**Rattus norvegicus Cbl E3 ubiquitin-protein ligase CBL**

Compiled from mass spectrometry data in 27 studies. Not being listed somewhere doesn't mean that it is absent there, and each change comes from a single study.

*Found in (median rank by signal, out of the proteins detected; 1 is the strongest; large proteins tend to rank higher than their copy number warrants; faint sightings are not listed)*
thymus	#690 of 3800 (1 study)
spermatocytes	#930 of 4300 (1 study)
spermatids	#1200 of 4200 (1 study)
spinal cord	#1900 of 6700 (2 studies, 1300 to 2400)
Sertoli cells	#1700 of 4400 (1 study)
cultured neuronal cells	#2200 of 6300 (1 study)
testis	#2100 of 5600 (1 study)
heart primordium	#2600 of 7200 (1 study)
nucleus accumbens	#2400 of 5900 (2 studies, 2200 to 2600)
PC12 cells	#2100 of 3900 (1 study)
hippocampus	#3200 of 8000 (3 studies, 3000 to 3200)
primitive heart tube	#3000 of 7100 (1 study)
NR8383 cells	#2800 of 6000 (1 study)
frontal cortex	#3000 of 5800 (2 studies, 2900 to 3200)
cerebellar white matter	#2900 of 4900 (1 study)
medial amygdala	#2800 of 4500 (1 study)
liver	#2700 of 4100 (1 study)
trigeminal ganglion	#3000 of 4800 (1 study)
neurointermediate lobe of pituitary	#3900 of 7400 (2 studies, 3400 to 4500)
lung	#4200 of 7600 (2 studies, 2800 to 5500)
heart	#4200 of 6500 (2 studies, 3800 to 4700)
INS-1E cells	#6300 of 10000 (1 study)

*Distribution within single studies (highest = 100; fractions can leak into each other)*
testis 100, lung 56, kidney 24
fractions of INS-1E cells: cytoplasm 100, whole 33, nucleus 8, membranes 4

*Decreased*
angiotumoroid (tumor cells plus microvascular fragments) vs tumor cell spheroid, in angiotumoroids of primary rat breast tumor cells co-cultured with adipose-derived microvascular fragments in low-attachment culture vs spheroids of primary rat breast tumor cells grown in low-attachment culture: 1.6x (n=4)

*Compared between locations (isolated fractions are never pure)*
cytoplasm vs total lysate, in Rattus norvegicus INS-1E cells: 2.3x higher (n=3)
testis vs kidney, in Rattus norvegicus: 4.4x higher (n=4)